## Golgin A4 (GOLGA4) in Bos taurus

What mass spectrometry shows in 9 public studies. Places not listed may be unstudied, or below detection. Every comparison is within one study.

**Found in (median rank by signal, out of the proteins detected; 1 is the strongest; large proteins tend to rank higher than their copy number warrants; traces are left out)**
testis: no. 330 of 4400 (1 study)
blastocyst: no. 240 of 2000 (1 study)
kidney: no. 740 of 5200 (1 study)
arcuate nucleus: no. 1400 of 4300 (1 study)
submandibular gland: no. 1600 of 3100 (1 study)
granulosa cells: no. 2000 of 4100 (1 study)
anterior pituitary: no. 2300 of 3800 (1 study)

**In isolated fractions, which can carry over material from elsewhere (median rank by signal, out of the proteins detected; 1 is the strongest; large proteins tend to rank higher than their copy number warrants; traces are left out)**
uterine fluid, extracellular vesicles: no. 210 of 1200 (1 study)

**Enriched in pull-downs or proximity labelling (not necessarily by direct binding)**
anti-alpha4s pull-down vs OX8 control antibody pull-down, in immunoprecipitates from bovine testis: quantified only in anti-alpha4s (n=4)